Sus scrofa Integrin beta-1 (ITGB1)

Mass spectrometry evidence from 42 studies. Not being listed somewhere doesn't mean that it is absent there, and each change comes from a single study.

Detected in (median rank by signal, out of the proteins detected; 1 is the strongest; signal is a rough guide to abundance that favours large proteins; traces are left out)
• anterior pituitary cells [rank 25 of 6400 (1 study)]
• granulosa cells [rank 98 of 3700 (2 studies, 92 to 100)]
• glomerulus [rank 76 of 1400 (1 study)]
• IPEC-J2 cells (Sus scrofa with Salmonella enterica) [rank 140 of 2100 (1 study)]
• small intestine submucosa [rank 120 of 1300 (1 study)]
• IPEC-J2 cells [rank 150 of 2000 (1 study)]
• pancreatic ductal organoids [rank 300 of 8300 (1 study)]
• lung [rank 250 of 4600 (1 study)]
• lung [rank 300 of 4200 (2 studies, 270 to 340)]
• lung lower lobe [rank 280 of 3200 (1 study)]
• artery [rank 230 of 2100 (1 study)]
• proximal colon [rank 310 of 3500 (1 study)]
• lung upper lobe [rank 290 of 2900 (1 study)]
• endometrium [rank 400 of 5100 (1 study)]
• cecum [rank 340 of 3500 (1 study)]
• left atrium [rank 420 of 5200 (1 study)]
• breast [rank 280 of 2200 (1 study)]
• right atrium [rank 430 of 5200 (1 study)]
• left ventricle [rank 420 of 5000 (1 study)]
• right ventricle [rank 450 of 5000 (1 study)]
• longissimus dorsi muscle [rank 450 of 5100 (1 study)]
• stomach fundus [rank 310 of 2400 (1 study)]
• muscle satellite cells [rank 350 of 2700 (1 study)]
• kidney [rank 390 of 3300 (1 study)]
• distal colon [rank 440 of 3200 (1 study)]
• pancreas [rank 630 of 6500 (2 studies, 600 to 660)]
• jejunum (Sus scrofa domesticus with Porcine epidemic diarrhea virus) [rank 300 of 1300 (1 study)]
• duodenum [rank 530 of 3500 (1 study)]
• jejunum [rank 340 of 1300 (1 study)]
• vocal fold [rank 400 of 1600 (1 study)]
• blood plasma [rank 330 of 1000 (1 study)]
• fermented sausage (Sus scrofa with Lactococcus lactis) [rank 460 of 1900 (1 study)]
• oocytes [rank 480 of 1700 (1 study)]
• ileum [rank 720 of 3300 (1 study)]
• airway leukocytes [rank 650 of 2400 (1 study)]
• bladder urothelium [rank 290 of 490 (1 study)]
• liver [rank 860 of 3700 (2 studies, 730 to 980)]
• heart [rank 570 of 1600 (2 studies, 540 to 610)]
• heart left ventricle [rank 710 of 2400 (2 studies, 640 to 770)]
• skeletal muscle (thigh) [rank 610 of 1700 (1 study)]
• stomach pylorus [rank 830 of 3000 (1 study)]
• skeletal muscle [rank 450 of 780 (1 study)]
• jejunum [rank 1200 of 3500 (1 study)]
• adenohypophysis [rank 1000 of 2600 (1 study)]
• skeletal muscle [rank 930 of 2100 (3 studies, 900 to 1600)]
• skeletal muscle (upper arm) [rank 860 of 1600 (1 study)]
• liver [rank 910 of 1500 (1 study)]
• peripheral blood mononuclear cells [rank 1300 of 2800 (1 study)]
• caudate nucleus [rank 1900 of 5100 (1 study)]
• cerebral cortex [rank 2500 of 4600 (1 study)]

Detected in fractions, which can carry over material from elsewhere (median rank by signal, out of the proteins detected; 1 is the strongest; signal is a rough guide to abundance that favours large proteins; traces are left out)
• gastric parietal cells, stimulation-associated vesicles [rank 70 of 2400 (1 study)]
• gastric parietal cells, tubulovesicles [rank 90 of 2400 (1 study)]
• artery, decellularized extracellular matrix [rank 220 of 2400 (1 study)]
• breast, decellularized extracellular matrix [rank 320 of 1300 (1 study)]
• liver, microsomes [rank 420 of 1600 (1 study)]
• liver, microsomes [rank 470 of 1800 (1 study)]

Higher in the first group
• backfat of Ningxiang barrow pigs | 240 days vs 60 days of age | 1.6-fold (n=3)
• backfat of Ningxiang barrow pigs | 360 days vs 60 days of age | 1.7-fold (n=3)
• liver microsomes of Göttingen minipigs | postnatal day 1 vs adult | 1.7-fold (n=4)
• liver microsomes of Göttingen minipigs | gestational day 108 vs adult | 2.9-fold (n=4)

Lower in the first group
• longissimus dorsi muscle of large-body Lijiang pigs | 6 months vs 0 months old, large-body Lijiang pigs | 2.5-fold (n=3)
• longissimus dorsi muscle of small-body Lijiang pigs | 6 months vs 0 months old, small-body Lijiang pigs | 1.6-fold (n=3)